# Selenium-binding protein 3 (SBP3), Arabidopsis thaliana

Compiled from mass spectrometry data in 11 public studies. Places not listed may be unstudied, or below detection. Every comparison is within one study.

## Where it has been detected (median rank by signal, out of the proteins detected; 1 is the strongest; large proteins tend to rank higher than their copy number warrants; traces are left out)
• root	no. 2100 of 7600 (3 studies, 1600 to 4500)
• seedling	no. 2100 of 5000 (5 studies, 760 to 3600)

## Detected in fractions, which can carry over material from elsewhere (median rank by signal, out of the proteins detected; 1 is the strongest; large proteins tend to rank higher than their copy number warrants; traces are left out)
• hypocotyl, cytosol	no. 350 of 2900 (1 study)

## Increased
• seeds of Arabidopsis thaliana accession Col-0; imbibed (48 h) vs after-ripened seeds, monosomal fraction: quantified only in Col IM mono (n=3)
• Arabidopsis thaliana plants; carbon starvation vs control with carbon, in atg5 knockout: 2.3x (n=4)
• Arabidopsis thaliana plants; nitrogen starvation vs control with nitrogen, in atg5 knockout: 1.8x (n=4)
• Arabidopsis thaliana plants; carbon starvation vs control with carbon, in atg7 knockout: 2.7x (n=4)
• Arabidopsis thaliana plants; carbon starvation vs control with carbon, in atg8 nine-gene mutant: 2.4x (n=4)

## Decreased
• seeds of Arabidopsis thaliana accession Cvi-0 vs seeds of Arabidopsis thaliana accession Col-0; Cvi-0 vs Col-0, imbibed seeds, monosomal fraction: 34x (n=3)
• seeds of Arabidopsis thaliana accession Cvi-0 vs seeds of Arabidopsis thaliana accession Col-0; Cvi-0 vs Col-0, imbibed seeds, polysomal fraction: 24x (n=3)
• whole seedlings of Arabidopsis thaliana Col-0 grown 3 days in the dark; 96 h white light vs 0 h (etiolated): 1.6x (n=3)
• Arabidopsis thaliana Col-0 plants; nitrogen starvation vs control with nitrogen: 1.7x (n=4)
• Arabidopsis thaliana plants; nitrogen starvation vs control with nitrogen, in atg7 knockout: 1.8x (n=4)